## Caenorhabditis elegans lysate proteins bound by CHN-1 L141R versus wild-type CHN-1

CHN-1, the worm ortholog of the chaperone-linked E3 ubiquitin ligase CHIP, switches between dimeric and monomeric forms. Recombinant MYC-tagged wild-type CHN-1 and the L141R point mutant were each incubated with lysate of day-1 adult N2 worms and pulled down on anti-MYC beads, and the co-purified worm proteins were compared between the two baits.

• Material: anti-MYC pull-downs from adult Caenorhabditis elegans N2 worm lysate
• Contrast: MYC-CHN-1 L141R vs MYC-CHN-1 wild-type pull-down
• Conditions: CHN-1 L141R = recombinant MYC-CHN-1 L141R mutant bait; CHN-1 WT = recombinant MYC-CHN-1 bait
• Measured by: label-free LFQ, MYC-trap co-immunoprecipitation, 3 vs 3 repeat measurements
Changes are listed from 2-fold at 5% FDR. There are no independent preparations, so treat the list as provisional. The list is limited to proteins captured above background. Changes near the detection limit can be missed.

Of 885 proteins tested, 2 were higher and 1 lower in “CHN-1 L141R” than in “CHN-1 WT”.

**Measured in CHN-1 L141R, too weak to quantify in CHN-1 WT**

| symbol | accession | description | replicates detected |
| --- | --- | --- | --- |
| elc-1 | Q9BKS1 | ELongin C | 3/3 |
| clec-87 | Q9XVS3 | C-type lectin domain-containing protein 87 | 3/3 |

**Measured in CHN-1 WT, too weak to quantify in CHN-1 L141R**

| symbol | accession | protein name | replicates detected |
| --- | --- | --- | --- |
| snr-6 | Q9XTU6 | Probable small nuclear ribonucleoprotein E | 3/3 |

Few worm proteins differed significantly between the two baits. Elongin C, an adaptor of cullin-RING ubiquitin ligases, was detected only with the mutant, and the spliceosomal Sm protein SNR-6 only with wild-type CHN-1. The three replicates per group are technical repeats rather than independent worm preparations, so these single-protein calls should be treated cautiously.